**ispB (Octaprenyl-diphosphate synthase) in Pseudomonas aeruginosa**

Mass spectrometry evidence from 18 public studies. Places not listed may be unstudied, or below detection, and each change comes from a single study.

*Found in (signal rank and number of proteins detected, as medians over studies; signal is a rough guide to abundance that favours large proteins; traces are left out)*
cultured cells (Pseudomonas aeruginosa with Pseudomonas phage WCHPA-P1) — #400 of 3400 (1 study)
cultured cells (Pseudomonas aeruginosa with Pseudomonas phage phiKZ) — #580 of 3000 (2 studies, 440 to 730)
cultured cells — #640 of 2800 (13 studies, middle half 590 to 740)
intracellular in epithelial cells (Pseudomonas aeruginosa with Homo sapiens) — #960 of 4200 (1 study)
pellicle biofilm — #1200 of 1800 (1 study)

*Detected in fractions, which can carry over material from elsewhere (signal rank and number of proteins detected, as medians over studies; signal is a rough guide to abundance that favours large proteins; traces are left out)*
cultured cells, soluble fraction — #350 of 2200 (1 study)
cultured cells, cell surface — #250 of 930 (1 study)

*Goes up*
Pseudomonas aeruginosa UCBPP-PA14 cells in MOPS minimal medium | nutrient-replete growth vs 48 h nitrogen starvation | 3.2-fold (n=4)

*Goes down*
Pseudomonas aeruginosa clinical isolate LESB58 grown in cation-adjusted Mueller-Hinton broth | carbenicillin (4 h) vs untreated 4 h control | 1.8-fold (n=4)

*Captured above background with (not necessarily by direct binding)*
probe-labelled, biotin-enriched proteins from Pseudomonas aeruginosa PAO1 cells | heme probe IW39 vs DMSO, cells grown in minimal medium | 2.2-fold (n=4)
probe-labelled, biotin-enriched proteins from Pseudomonas aeruginosa PAO1 cells | heme probe IW02 vs DMSO | 2.1-fold (n=4)
streptavidin enrichments of D3 probe-labelled proteins from Pseudomonas aeruginosa PAO1 cells | 10 µM D3 probe enrichment vs DMSO | 2.3-fold (n=4)